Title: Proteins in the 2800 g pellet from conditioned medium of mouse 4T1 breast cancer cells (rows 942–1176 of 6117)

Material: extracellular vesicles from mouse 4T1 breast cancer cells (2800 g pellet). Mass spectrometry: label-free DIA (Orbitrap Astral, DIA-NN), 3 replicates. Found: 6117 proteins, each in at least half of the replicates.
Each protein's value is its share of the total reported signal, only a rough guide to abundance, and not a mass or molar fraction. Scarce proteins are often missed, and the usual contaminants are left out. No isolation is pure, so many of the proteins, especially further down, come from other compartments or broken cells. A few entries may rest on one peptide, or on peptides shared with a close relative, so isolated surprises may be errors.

rank	symbol	description	abundance (%)
942	Dnajc19	Mitochondrial import inner membrane translocase subunit TIM14	0.016
943	Sec23b	Protein transport protein Sec23B	0.016
944	Cpne2	Copine-2	0.016
945	B4galt1	Beta-1,4-galactosyltransferase 1	0.016
946	Dars1	Aspartate--tRNA ligase, cytoplasmic	0.016
947	Slc5a3	Sodium/myo-inositol cotransporter	0.016
948	Capn1	Calpain-1 catalytic subunit	0.016
949	Tpd52l2	Tumor protein D54	0.016
950	Afg3l2	Mitochondrial inner membrane m-AAA protease component AFG3L2	0.016
951	Exog	Nuclease EXOG, mitochondrial	0.016
952	Gar1	H/ACA ribonucleoprotein complex subunit 1	0.016
953	Stt3b	Dolichyl-diphosphooligosaccharide--protein glycosyltransferase subunit STT3B	0.016
954	Caprin1	Caprin-1	0.016
955	Lasp1	LIM and SH3 domain protein 1	0.016
956	Pcolce	Procollagen C-endopeptidase enhancer 1	0.016
957	Hs2st1	Heparan sulfate 2-O-sulfotransferase 1	0.016
958	Mmp9	Matrix metalloproteinase-9	0.016
959	Rhoc	Rho-related GTP-binding protein RhoC	0.016
960	Snrnp70	U1 small nuclear ribonucleoprotein 70 kDa	0.016
961	Rbbp4	Histone-binding protein RBBP4	0.015
962	Hnrnpa1	Heterogeneous nuclear ribonucleoprotein A1	0.015
963	Ola1	Obg-like ATPase 1	0.015
964	Coq9	Ubiquinone biosynthesis protein COQ9, mitochondrial	0.015
965	Tacstd2	Tumor-associated calcium signal transducer 2	0.015
966	Nckap1	Nck-associated protein 1	0.015
967	M6pr	Cation-dependent mannose-6-phosphate receptor	0.015
968	Nup62	Nuclear pore glycoprotein p62	0.015
969	Cbr2	Carbonyl reductase [NADPH] 2	0.015
970	Eftud2	116 kDa U5 small nuclear ribonucleoprotein component	0.015
971	Cav2	Caveolin-2	0.015
972	Snx9	Sorting nexin-9	0.015
973	Dctn2	Dynactin subunit 2	0.015
974	Spp1	Osteopontin	0.015
975	Cpne1	Copine-1	0.015
976	Mgat1	Alpha-1,3-mannosyl-glycoprotein 2-beta-N-acetylglucosaminyltransferase	0.015
977	Gdpd1	Lysophospholipase D GDPD1	0.015
978	Insr	Insulin receptor	0.015
979	Tmem11	Transmembrane protein 11, mitochondrial	0.015
980	Atp9a	Probable phospholipid-transporting ATPase IIA	0.015
981	Sacm1l	Phosphatidylinositol-3-phosphatase SAC1	0.015
982	Gusb	Beta-glucuronidase	0.015
983	Lonp1	Lon protease homolog, mitochondrial	0.015
984	Mtnd5	NADH-ubiquinone oxidoreductase chain 5	0.015
985	Ldlr	Low-density lipoprotein receptor	0.015
986	Slc12a7	Solute carrier family 12 member 7	0.015
987	Prep	Prolyl endopeptidase	0.015
988	Mat2a	S-adenosylmethionine synthase isoform type-2	0.015
989	Tmem205	Transmembrane protein 205	0.015
990	Napa	Alpha-soluble NSF attachment protein	0.015
991	Coa3	Cytochrome c oxidase assembly factor 3 homolog, mitochondrial	0.015
992	Tomm6	Mitochondrial import receptor subunit TOM6 homolog	0.015
993	Atp5pf	ATP synthase peripheral stalk subunit F6, mitochondrial	0.015
994	Man1a2	Mannosyl-oligosaccharide 1,2-alpha-mannosidase IB	0.015
995	Lrpprc	Leucine-rich PPR motif-containing protein, mitochondrial	0.015
996	Acp1	Low molecular weight phosphotyrosine protein phosphatase	0.015
997	Fkbp3	Peptidyl-prolyl cis-trans isomerase FKBP3	0.015
998	Sod1	Superoxide dismutase [Cu-Zn]	0.015
999	Tapbp	Tapasin	0.015
1000	Dync1li1	Cytoplasmic dynein 1 light intermediate chain 1	0.015
1001	Fmnl2	Formin-like protein 2	0.015
1002	Qsox1	Sulfhydryl oxidase 1	0.015
1003	Myo18a	Unconventional myosin-XVIIIa	0.015
1004	Slc12a2	Solute carrier family 12 member 2	0.015
1005	Ugp2	UTP--glucose-1-phosphate uridylyltransferase	0.015
1006	Rpl36a	Large ribosomal subunit protein eL42	0.015
1007	Acadsb	Short/branched chain specific acyl-CoA dehydrogenase, mitochondrial	0.015
1008	Rnh1	Ribonuclease inhibitor	0.015
1009	Plch1	1-phosphatidylinositol 4,5-bisphosphate phosphodiesterase eta-1	0.015
1010	Gsto1	Glutathione S-transferase omega-1	0.015
1011	Prmt5	Protein arginine N-methyltransferase 5	0.015
1012	Enpp4	Bis(5'-adenosyl)-triphosphatase enpp4	0.014
1013	Serinc1	Serine incorporator 1	0.014
1014	Dnaja3	DnaJ homolog subfamily A member 3, mitochondrial	0.014
1015	Slc2a1	Solute carrier family 2, facilitated glucose transporter member 1	0.014
1016	Arhgap1	Rho GTPase-activating protein 1	0.014
1017	Tmx4	Thioredoxin-related transmembrane protein 4	0.014
1018	Cisd1	CDGSH iron-sulfur domain-containing protein 1	0.014
1019	Nutf2	Nuclear transport factor 2	0.014
1020	Slc4a4	Electrogenic sodium bicarbonate cotransporter 1	0.014
1021	Park7	Parkinson disease protein 7 homolog	0.014
1022	Serpinb6	Serpin B6	0.014
1023	Emc7	Endoplasmic reticulum membrane protein complex subunit 7	0.014
1024	Timm17b	Mitochondrial import inner membrane translocase subunit Tim17-B	0.014
1025	Sub1	Activated RNA polymerase II transcriptional coactivator p15	0.014
1026	Fam234b	Protein FAM234B	0.014
1027	Psmc2	26S proteasome regulatory subunit 7	0.014
1028	Antxr2	Anthrax toxin receptor 2	0.014
1029	Mtch1	Mitochondrial carrier homolog 1	0.014
1030	Comt	Catechol O-methyltransferase	0.014
1031	Prpsap1	Phosphoribosyl pyrophosphate synthase-associated protein 1	0.014
1032	Tmed1	Transmembrane emp24 domain-containing protein 1	0.014
1033	Cxcl5	C-X-C motif chemokine 5	0.014
1034	Agpat4	1-acyl-sn-glycerol-3-phosphate acyltransferase delta	0.014
1035	Aplp2	Amyloid beta precursor like protein 2	0.014
1036	Hsd17b8	(3R)-3-hydroxyacyl-CoA dehydrogenase	0.014
1037	Grhpr	Glyoxylate reductase/hydroxypyruvate reductase	0.014
1038	Hadhb	Trifunctional enzyme subunit beta, mitochondrial	0.014
1039	Cd38	ADP-ribosyl cyclase/cyclic ADP-ribose hydrolase 1	0.014
1040	Gnl1	Guanine nucleotide-binding protein-like 1	0.014
1041	Selenot	Thioredoxin reductase-like selenoprotein T	0.014
1042	Bcap29	B-cell receptor-associated protein 29	0.014
1043	Rab6a	Ras-related protein Rab-6A	0.014
1044	Naxd	ATP-dependent (S)-NAD(P)H-hydrate dehydratase	0.014
1045	Ube2l3	Ubiquitin-conjugating enzyme E2 L3	0.014
1046	Copb1	Coatomer subunit beta	0.014
1047	Ormdl3	ORM1-like protein 3	0.014
1048	Naga	Alpha-N-acetylgalactosaminidase	0.014
1049	Aldh3a2	Aldehyde dehydrogenase family 3 member A2	0.014
1050	Fam177a1	Protein FAM177A1	0.014
1051	Pgap1	GPI inositol-deacylase	0.014
1052	mt-Nd3	NADH-ubiquinone oxidoreductase chain 3	0.014
1053	Cd276	CD276 antigen	0.014
1054	Cops5	COP9 signalosome complex subunit 5	0.014
1055	Cse1l	Exportin-2	0.014
1056	Nt5c2	Cytosolic purine 5'-nucleotidase	0.014
1057	Ecsit	Evolutionarily conserved signaling intermediate in Toll pathway, mitochondrial	0.014
1058	Siae	Sialate O-acetylesterase	0.014
1059	Hdgf	Hepatoma-derived growth factor	0.014
1060	Hgsnat	Heparan-alpha-glucosaminide N-acetyltransferase	0.014
1061	Ap1g1	AP-1 complex subunit gamma-1	0.013
1062	Gsta4	Glutathione S-transferase A4	0.013
1063	Acot13	Acyl-coenzyme A thioesterase 13	0.013
1064	Tmem176b	Transmembrane protein 176B	0.013
1065	Surf4	Surfeit locus protein 4	0.013
1066	Mrps5	Small ribosomal subunit protein uS5m	0.013
1067	Psmd1	26S proteasome non-ATPase regulatory subunit 1	0.013
1068	Ethe1	Persulfide dioxygenase ETHE1, mitochondrial	0.013
1069	Eno3	Beta-enolase	0.013
1070	Fbxo2	F-box only protein 2	0.013
1071	Aldh3a1	Aldehyde dehydrogenase, dimeric NADP-preferring	0.013
1072	Mrps16	Small ribosomal subunit protein bS16m	0.013
1073	Csnk2a2	Casein kinase II subunit alpha'	0.013
1074	Ptrh2	Peptidyl-tRNA hydrolase 2, mitochondrial	0.013
1075	Impa1	Inositol monophosphatase 1	0.013
1076	Gk	Glycerol kinase	0.013
1077	Map1b	Microtubule-associated protein 1B	0.013
1078	Purb	Transcriptional regulator protein Pur-beta	0.013
1079	Mthfd1l	Monofunctional C1-tetrahydrofolate synthase, mitochondrial	0.013
1080	Pcna	Proliferating cell nuclear antigen	0.013
1081	Eef1e1	Eukaryotic translation elongation factor 1 epsilon-1	0.013
1082	Chmp1a	Charged multivesicular body protein 1a	0.013
1083	Nsfl1c	NSFL1 cofactor p47	0.013
1084	Cltb	Clathrin light chain B	0.013
1085	Tapbpl	Tapasin-related protein	0.013
1086	Eif1ax	Eukaryotic translation initiation factor 1A, X-chromosomal	0.013
1087	Pfas	Phosphoribosylformylglycinamidine synthase	0.013
1088	Slc38a10	Solute carrier family 38 member 10	0.013
1089	Psme2	Proteasome activator complex subunit 2	0.013
1090	Nucb2	Nucleobindin-2	0.013
1091	Colgalt1	Procollagen galactosyltransferase 1	0.013
1092	Slc33a1	Acetyl-coenzyme A transporter 1	0.013
1093	Gps1	COP9 signalosome complex subunit 1	0.013
1094	Eif4a1	Eukaryotic initiation factor 4A-I	0.013
1095	Sdcbp	Syntenin-1	0.013
1096	Pfdn2	Prefoldin subunit 2	0.013
1097	Dhcr7	7-dehydrocholesterol reductase	0.013
1098	Pgls	6-phosphogluconolactonase	0.013
1099	Rtn3	Reticulon-3	0.013
1100	Tomm20	Mitochondrial import receptor subunit TOM20 homolog	0.013
1101	Pon3	Serum paraoxonase/lactonase 3	0.013
1102	Slc12a9	Solute carrier family 12 member 9	0.013
1103	Cd68	Macrosialin	0.013
1104	Pitpnb	Phosphatidylinositol transfer protein beta isoform	0.013
1105	Rp2	Protein XRP2	0.013
1106	Eif4e	Eukaryotic translation initiation factor 4E	0.013
1107	Pomgnt2	Protein O-linked-mannose beta-1,4-N-acetylglucosaminyltransferase 2	0.013
1108	Naa15	N-alpha-acetyltransferase 15, NatA auxiliary subunit	0.013
1109	Lamtor4	Ragulator complex protein LAMTOR4	0.013
1110	Tmem214	Transmembrane protein 214	0.013
1111	Nras	GTPase NRas	0.013
1112	Lin7c	Protein lin-7 homolog C	0.013
1113	Aldh18a1	Delta-1-pyrroline-5-carboxylate synthase	0.013
1114	Rpl19	Large ribosomal subunit protein eL19	0.013
1115	Aldh9a1	4-trimethylaminobutyraldehyde dehydrogenase	0.013
1116	Capn5	Calpain-5	0.013
1117	Cr1l	Complement component receptor 1-like protein	0.013
1118	Slc6a9	Sodium- and chloride-dependent glycine transporter 1	0.013
1119	Man1a1	Mannosyl-oligosaccharide 1,2-alpha-mannosidase IA	0.013
1120	Ctsl	Procathepsin L	0.013
1121	Sucla2	Succinate--CoA ligase [ADP-forming] subunit beta, mitochondrial	0.013
1122	Hexb	Beta-hexosaminidase subunit beta	0.013
1123	Spint1	Kunitz-type protease inhibitor 1	0.013
1124	Isg15	Ubiquitin-like protein ISG15	0.013
1125	Impdh2	Inosine-5'-monophosphate dehydrogenase 2	0.013
1126	Hspa1b	Heat shock 70 kDa protein 1B	0.012
1127	Tmod3	Tropomodulin-3	0.012
1128	Sts	Steryl-sulfatase	0.012
1129	Tex264	Testis-expressed protein 264 homolog	0.012
1130	Gorasp2	Golgi reassembly-stacking protein 2	0.012
1131	Sfpq	Splicing factor, proline- and glutamine-rich	0.012
1132	Pip4p2	Type 2 phosphatidylinositol 4,5-bisphosphate 4-phosphatase	0.012
1133	Lss	Lanosterol synthase	0.012
1134	Plod3	Multifunctional procollagen lysine hydroxylase and glycosyltransferase LH3	0.012
1135	Vamp8	Vesicle-associated membrane protein 8	0.012
1136	Cops4	COP9 signalosome complex subunit 4	0.012
1137	Eprs1	Bifunctional glutamate/proline--tRNA ligase	0.012
1138	Ei24	Etoposide-induced protein 2.4	0.012
1139	Rabggta	Geranylgeranyl transferase type-2 subunit alpha	0.012
1140	Cyb5a	Cytochrome b5	0.012
1141	Asns	Asparagine synthetase [glutamine-hydrolyzing]	0.012
1142	Psmc3	26S proteasome regulatory subunit 6A	0.012
1143	Acsl5	Long-chain-fatty-acid--CoA ligase 5	0.012
1144	Comtd1	Catechol O-methyltransferase domain-containing protein 1	0.012
1145	Mcu	Calcium uniporter protein, mitochondrial	0.012
1146	Lamc2	Laminin subunit gamma-2	0.012
1147	Ehd4	EH domain-containing protein 4	0.012
1148	Pigt	GPI-anchor transamidase component PIGT	0.012
1149	Bcs1l	Mitochondrial chaperone BCS1	0.012
1150	Tnpo1	Transportin-1	0.012
1151	Hspg2	Basement membrane-specific heparan sulfate proteoglycan core protein	0.012
1152	Gba1	Lysosomal acid glucosylceramidase	0.012
1153	Ppp1ca	Serine/threonine-protein phosphatase PP1-alpha catalytic subunit	0.012
1154	Copb2	Coatomer subunit beta'	0.012
1155	Timm29	Mitochondrial import inner membrane translocase subunit Tim29	0.012
1156	Samhd1	Deoxynucleoside triphosphate triphosphohydrolase SAMHD1	0.012
1157	Sec23ip	SEC23-interacting protein	0.012
1158	Hspa2	Heat shock-related 70 kDa protein 2	0.012
1159	Ptpra	Receptor-type tyrosine-protein phosphatase alpha	0.012
1160	Eif3d	Eukaryotic translation initiation factor 3 subunit D	0.012
1161	Atp11b	Phospholipid-transporting ATPase IF	0.012
1162	Sbds	Ribosome maturation protein SBDS	0.012
1163	Sec62	Translocation protein SEC62	0.012
1164	Mtco1	Cytochrome c oxidase subunit 1	0.012
1165	Psmd12	26S proteasome non-ATPase regulatory subunit 12	0.012
1166	Ndufa5	NADH dehydrogenase [ubiquinone] 1 alpha subcomplex subunit 5	0.012
1167	Prkce	Protein kinase C epsilon type	0.012
1168	App	Amyloid-beta precursor protein	0.012
1169	Sf3b2	Splicing factor 3B subunit 2	0.012
1170	Ppp2r2a	Serine/threonine-protein phosphatase 2A 55 kDa regulatory subunit B alpha isoform	0.012
1171	Bin1	Myc box-dependent-interacting protein 1	0.012
1172	Yipf4	Protein YIPF4	0.012
1173	Aldh5a1	Succinate-semialdehyde dehydrogenase, mitochondrial	0.012
1174	Ndufc2	NADH dehydrogenase [ubiquinone] 1 subunit C2	0.012
1175	Galc	Galactocerebrosidase	0.012
1176	Rab5b	Ras-related protein Rab-5B	0.012